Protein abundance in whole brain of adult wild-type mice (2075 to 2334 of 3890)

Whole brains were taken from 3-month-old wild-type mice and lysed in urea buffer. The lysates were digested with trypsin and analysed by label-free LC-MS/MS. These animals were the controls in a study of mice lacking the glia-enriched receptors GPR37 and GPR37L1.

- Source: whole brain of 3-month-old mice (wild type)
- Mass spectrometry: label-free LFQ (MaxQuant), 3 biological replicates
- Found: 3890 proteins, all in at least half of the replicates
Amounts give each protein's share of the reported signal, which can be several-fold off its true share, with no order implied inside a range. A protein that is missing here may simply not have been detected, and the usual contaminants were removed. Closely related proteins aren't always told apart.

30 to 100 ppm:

| gene name | protein |
| --- | --- |
| 2010300C02Rik | Protein 2010300C02Rik |
| Abhd11 | sn-1-specific diacylglycerol lipase ABHD11 |
| Abhd14b | Putative protein-lysine deacylase ABHD14B |
| Acss2 | Acetyl-coenzyme A synthetase, cytoplasmic |
| Agpat1 | 1-acyl-sn-glycerol-3-phosphate acyltransferase alpha |
| Ahnak2 | Protein Ahnak2 |
| Ajm1 | Apical junction component 1 homolog |
| Akt1 | RAC-alpha serine/threonine-protein kinase |
| Anp32e | Acidic leucine-rich nuclear phosphoprotein 32 family member E |
| Anxa3 | Annexin A3 |
| Arhgap32 | Rho GTPase-activating protein 32 |
| Arl1 | ADP-ribosylation factor-like protein 1 |
| Armc6 | Armadillo repeat-containing protein 6 |
| Atpaf1 | ATP synthase mitochondrial F1 complex assembly factor 1 |
| Atxn2l | Ataxin-2-like protein |
| Bckdha | 2-oxoisovalerate dehydrogenase subunit alpha, mitochondrial |
| Bcs1l | Mitochondrial chaperone BCS1 |
| Brox | BRO1 domain-containing protein BROX |
| C1qc | Complement C1q subcomponent subunit C |
| Cbx5 | Chromobox protein homolog 5 |
| Cdc42ep4 | Cdc42 effector protein 4 |
| Cep170 | Centrosomal protein of 170 kDa |
| Cep170b | Centrosomal protein of 170 kDa protein B |
| Chordc1 | Cysteine and histidine-rich domain-containing protein 1 |
| Cirbp | Cold-inducible RNA-binding protein |
| Clmn | Calmin |
| Copz1 | Coatomer subunit zeta-1 |
| Coq9 | Ubiquinone biosynthesis protein COQ9, mitochondrial |
| Cpm | Carboxypeptidase M |
| Cpne4 | Copine-4 |
| Cpt1a | Carnitine O-palmitoyltransferase 1, liver isoform |
| Crat | Carnitine O-acetyltransferase |
| Ctnna1 | Catenin alpha-1 |
| Ctnnd1 | Catenin delta-1 |
| Cyb5b | Cytochrome b5 type B |
| Dagla | Diacylglycerol lipase-alpha |
| Ddx19a | ATP-dependent RNA helicase DDX19A |
| Dgke | Diacylglycerol kinase epsilon |
| Dlgap1 | Disks large-associated protein 1 |
| Dnaja3 | DnaJ homolog subfamily A member 3, mitochondrial |
| Eif2s2 | Eukaryotic translation initiation factor 2 subunit 2 |
| Eif4g2 | Eukaryotic translation initiation factor 4 gamma 2 |
| Eipr1 | EARP and GARP complex-interacting protein 1 |
| Eps15 | Epidermal growth factor receptor substrate 15 |
| Eri3 | ERI1 exoribonuclease 3 |
| Exoc3 | Exocyst complex component 3 |
| Fam169a | Soluble lamin-associated protein of 75 kDa |
| Fbl | rRNA 2'-O-methyltransferase fibrillarin |
| Fgb | Fibrinogen beta chain |
| Fnbp1 | Formin-binding protein 1 |
| Gga1 | ADP-ribosylation factor-binding protein GGA1 |
| Gid8 | Glucose-induced degradation protein 8 homolog |
| Gldc | Glycine dehydrogenase (decarboxylating), mitochondrial |
| Gria4 | Glutamate receptor 4 |
| Grm1 | Metabotropic glutamate receptor 1 |
| Gtf2i | General transcription factor II-I |
| Hapln2 | Hyaluronan and proteoglycan link protein 2 |
| Helz | Probable helicase with zinc finger domain |
| Htra2 | Serine protease HTRA2, mitochondrial |
| Inf2 | Inverted formin-2 |
| Iqsec3 | IQ motif and SEC7 domain-containing protein 3 |
| Itgav | Integrin alpha-V |
| Jpt1 | Jupiter microtubule associated homolog 1 |
| Kif3a | Kinesin-like protein KIF3A |
| Lamp1 | Lysosome-associated membrane glycoprotein 1 |
| Lamtor5 | Ragulator complex protein LAMTOR5 |
| Lcp1 | Plastin-2 |
| Macrod2 | ADP-ribose glycohydrolase MACROD2 |
| Magi2 | Membrane-associated guanylate kinase, WW and PDZ domain-containing protein 2 |
| Mal2 | Protein MAL2 |
| Map1s | Microtubule-associated protein 1S |
| Mark2 | Serine/threonine-protein kinase MARK2 |
| Mlc1 | Membrane protein MLC1 |
| Mlec | Malectin |
| Mtdh | Protein LYRIC |
| Mtx3 | Protein Mtx3 |
| Naa15 | N-alpha-acetyltransferase 15, NatA auxiliary subunit |
| Nadk2 | NAD kinase 2, mitochondrial |
| Nos1 | Nitric oxide synthase 1 |
| Nt5c2 | Cytosolic purine 5'-nucleotidase |
| Nudcd1 | NudC domain-containing protein 1 |
| Nudt11/Nudt10/Nudt4 | Diphosphoinositol polyphosphate phosphohydrolase 3-beta |
| Pdp1 | [Pyruvate dehydrogenase [acetyl-transferring]]-phosphatase 1, mitochondrial |
| Pdpk1 | 3-phosphoinositide-dependent protein kinase 1 |
| Pdpr | Pyruvate dehydrogenase phosphatase regulatory subunit, mitochondrial |
| Pgrmc2 | Membrane-associated progesterone receptor component 2 |
| Pkia | cAMP-dependent protein kinase inhibitor alpha |
| Plxna1 | Plexin-A1 |
| Plxnb1 | Plexin-B1 |
| Plxnb2 | Plexin-B2 |
| Pnpo | Pyridoxine-5'-phosphate oxidase |
| Ppp1r14a | Protein phosphatase 1 regulatory subunit 14A |
| Ppp2r5a | Serine/threonine-protein phosphatase 2A 56 kDa regulatory subunit alpha isoform |
| Prxl2b | Prostamide/prostaglandin F synthase |
| Psph | Phosphoserine phosphatase |
| Ptp4a1 | Protein tyrosine phosphatase type IVA 1 |
| Ptprn | Receptor-type tyrosine-protein phosphatase-like N |
| Purg | Purine-rich element-binding protein gamma |
| Qars1 | Glutamine--tRNA ligase |
| Rab12 | Ras-related protein Rab-12 |
| Rab22a | Ras-related protein Rab-22A |
| Rab4b | Ras-related protein Rab-4B |
| Rab8b | Ras-related protein Rab-8B |
| Rabl6 | Rab-like protein 6 |
| Rasgrf2 | Ras-specific guanine nucleotide-releasing factor 2 |
| Rftn2 | Raftlin-2 |
| Rgs7bp | Regulator of G-protein signaling 7-binding protein |
| Rnmt | mRNA cap guanine-N(7) methyltransferase |
| Rpl34 | Large ribosomal subunit protein eL34 |
| S100a1 | Protein S100-A1 |
| Scg5 | Neuroendocrine protein 7B2 |
| Scyl2 | SCY1-like protein 2 |
| Sez6l2 | Seizure 6-like protein 2 |
| Sf3a1 | Splicing factor 3A subunit 1 |
| Sf3a3 | Splicing factor 3A subunit 3 |
| Sgsm1 | Small G protein signaling modulator 1 |
| Shmt2 | Serine hydroxymethyltransferase, mitochondrial |
| Sirt5 | NAD-dependent protein deacylase sirtuin-5, mitochondrial |
| Skt | Sickle tail protein |
| Slc4a1 | Band 3 anion transport protein |
| Slc6a5 | Sodium- and chloride-dependent glycine transporter 2 |
| Slc6a9 | Sodium- and chloride-dependent glycine transporter 1 |
| Slc7a5 | Large neutral amino acids transporter small subunit 1 |
| Slc9a1 | Sodium/hydrogen exchanger 1 |
| Smap2 | Stromal membrane-associated protein 2 |
| Snrpa1 | U2 small nuclear ribonucleoprotein A' |
| Snrpg | Small nuclear ribonucleoprotein G |
| Sorbs1 | Sorbin and SH3 domain-containing protein 1 |
| Srrt | Serrate RNA effector molecule homolog |
| Strn4 | Striatin-4 |
| Stx6 | Syntaxin-6 |
| Stxbp6 | Syntaxin-binding protein 6 |
| Tanc2 | Protein TANC2 |
| Tceal3 | Transcription elongation factor A protein-like 3 |
| Tfam | Transcription factor A, mitochondrial |
| Thrap3 | Thyroid hormone receptor-associated protein 3 |
| Timm29 | Mitochondrial import inner membrane translocase subunit Tim29 |
| Tm9sf2 | Transmembrane 9 superfamily member 2 |
| Tmed2 | Transmembrane emp24 domain-containing protein 2 |
| Tmem163 | Transmembrane protein 163 |
| Trappc8 | Protein Trappc8 |
| Tsg101 | Tumor susceptibility gene 101 protein |
| Ttr | Transthyretin |
| Tubg1 | Tubulin gamma-1 chain |
| Uba6 | Ubiquitin-like modifier-activating enzyme 6 |
| Ufc1 | Ubiquitin-fold modifier-conjugating enzyme 1 |
| Wfs1 | Wolframin |

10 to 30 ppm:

| symbol | protein |
| --- | --- |
| 'Sept8 | Septin-8 |
| Abcb1a/Abcb1b | ATP-dependent translocase ABCB1 |
| Abcb8 | Mitochondrial potassium channel ATP-binding subunit |
| Abhd6 | Monoacylglycerol lipase ABHD6 |
| Ago2 | Protein argonaute-2 |
| Agrn | Agrin |
| Ahnak | Protein Ahnak |
| Apba1 | Amyloid-beta A4 precursor protein-binding family A member 1 |
| Araf | Serine/threonine-protein kinase A-Raf |
| Arhgdib | Rho GDP-dissociation inhibitor 2 |
| Atg7 | Ubiquitin-like modifier-activating enzyme ATG7 |
| Atl3 | Atlastin-3 |
| Avp | Vasopressin-neurophysin 2-copeptin |
| Bzw1 | eIF5-mimic protein 2 |
| Ca14 | Carbonic anhydrase 14 |
| Cacna1e | Voltage-dependent R-type calcium channel subunit alpha-1E |
| Camk1 | Calcium/calmodulin-dependent protein kinase type 1 |
| Cavin1 | Caveolae-associated protein 1 |
| Chgb | Secretogranin-1 |
| Chid1 | Chitinase domain-containing protein 1 |
| Chm | Rab proteins geranylgeranyltransferase component A 1 |
| Chmp5 | Charged multivesicular body protein 5 |
| Chmp6 | Charged multivesicular body protein 6 |
| Chmp7 | Charged multivesicular body protein 7 |
| Clpb | Mitochondrial disaggregase |
| Cmbl | Carboxymethylenebutenolidase homolog |
| Crtc1 | CREB-regulated transcription coactivator 1 |
| Cryzl1 | Quinone oxidoreductase-like protein 1 |
| Csnk1d/Csnk1e | Casein kinase I isoform delta |
| Cul4b | Cullin-4B |
| Dek | Protein DEK |
| Dgkh | Diacylglycerol kinase eta |
| Dguok | Deoxyguanosine kinase, mitochondrial |
| Dock3 | Dedicator of cytokinesis protein 3 |
| Ech1 | Delta(3,5)-Delta(2,4)-dienoyl-CoA isomerase, mitochondrial |
| Eif1ax/Eif1a | Eukaryotic translation initiation factor 1A, X-chromosomal |
| Eif3g | Eukaryotic translation initiation factor 3 subunit G |
| Epn2 | Epsin-2 |
| Exoc6b | Exocyst complex component 6B |
| Fam114a2 | Protein FAM114A2 |
| FAM120A | Constitutive coactivator of PPAR-gamma-like protein 1 |
| Fam177a1 | Protein FAM177A1 |
| Fga | Fibrinogen alpha chain |
| Fgf1 | Fibroblast growth factor 1 |
| Fn3k | Fructosamine-3-kinase |
| Fth1 | Ferritin heavy chain |
| Fyn | Tyrosine-protein kinase Fyn |
| Gabarapl1/Gabarap | Gamma-aminobutyric acid receptor-associated protein-like 1 |
| Gfm1 | Elongation factor G, mitochondrial |
| Gga3 | ADP-ribosylation factor-binding protein GGA3 |
| Ggps1 | Geranylgeranyl pyrophosphate synthase |
| Gipc1 | PDZ domain-containing protein GIPC1 |
| Gpc1 | Glypican-1 |
| Gpsm1 | G-protein-signaling modulator 1 |
| Grin2a | Glutamate receptor ionotropic, NMDA 2A |
| Gys1 | Glycogen [starch] synthase, muscle |
| Hap1 | Huntingtin-associated protein 1 |
| Isoc1 | Isochorismatase domain-containing protein 1 |
| Kcnip4 | Kv channel-interacting protein 4 |
| Kif3b | Kinesin-like protein KIF3B |
| Kng1 | Kininogen-1 |
| L2hgdh | L-2-hydroxyglutarate dehydrogenase, mitochondrial |
| Lgi2 | Leucine-rich repeat LGI family member 2 |
| Lpcat4 | Lysophospholipid acyltransferase LPCAT4 |
| Man2c1 | Alpha-mannosidase 2C1 |
| Map3k19 | Mitogen-activated protein kinase kinase kinase 19 |
| Micu1 | Calcium uptake protein 1, mitochondrial |
| Ncln | BOS complex subunit NCLN |
| Ndufaf2 | NADH dehydrogenase [ubiquinone] 1 alpha subcomplex assembly factor 2 |
| Necab1 | N-terminal EF-hand calcium-binding protein 1 |
| Nedd4l | E3 ubiquitin-protein ligase NEDD4-like |
| Nmt2 | Glycylpeptide N-tetradecanoyltransferase 2 |
| Nova1 | RNA-binding protein Nova-1 |
| Nrbp1 | Nuclear receptor-binding protein |
| Nudcd3 | NudC domain-containing protein 3 |
| Nup155 | Nuclear pore complex protein Nup155 |
| Ocrl | Inositol polyphosphate 5-phosphatase OCRL |
| Plcl2 | Inactive phospholipase C-like protein 2 |
| Plpp3 | Phospholipid phosphatase 3 |
| Pmm1 | Phosphomannomutase 1 |
| Pmpcb | Mitochondrial-processing peptidase subunit beta |
| Pomc | Pro-opiomelanocortin |
| Prph | Peripherin |
| Qki | KH domain-containing RNA-binding protein QKI |
| Ranbp3 | Ran-binding protein 3 |
| Rasgrf1 | Ras-specific guanine nucleotide-releasing factor 1 |
| Rbbp7 | Histone-binding protein RBBP7 |
| Rbm39 | RNA-binding protein 39 |
| Rimoc1 | RAB7A-interacting MON1-CCZ1 complex subunit 1 |
| Rpl37a | Large ribosomal subunit protein eL43 |
| Rprd1b/Rprd1a | Regulation of nuclear pre-mRNA domain-containing protein 1B |
| Scfd1 | Sec1 family domain-containing protein 1 |
| Sec24b | Protein Sec24b |
| Sh3glb1 | Endophilin-B1 |
| Skic8 | Superkiller complex protein 8 |
| Slc24a2 | Sodium/potassium/calcium exchanger 2 |
| Slc6a7 | Sodium-dependent proline transporter |
| Slc7a14 | Solute carrier family 7 member 14 |
| Srp54 | Signal recognition particle subunit SRP54 |
| Srp68 | Signal recognition particle subunit SRP68 |
| Synj2bp | Synaptojanin-2-binding protein |
| Syt3 | Synaptotagmin-3 |
| Tial1 | Nucleolysin TIAR |
| Tjp2 | Tight junction protein 2 |
| Tmem263 | Transmembrane protein 263 |
| Tomm20 | Mitochondrial import receptor subunit TOM20 homolog |
| Tra2b | Transformer-2 protein homolog beta |
| Trappc10 | Trafficking protein particle complex subunit 10 |
| Trp53i11 | Tumor protein p53-inducible protein 11 |
| Tsr2 | Pre-rRNA-processing protein TSR2 homolog |
| Txndc17 | Thioredoxin domain-containing protein 17 |
| Usp15 | Ubiquitin carboxyl-terminal hydrolase 15 |
| Zc2hc1a | Zinc finger C2HC domain-containing protein 1A |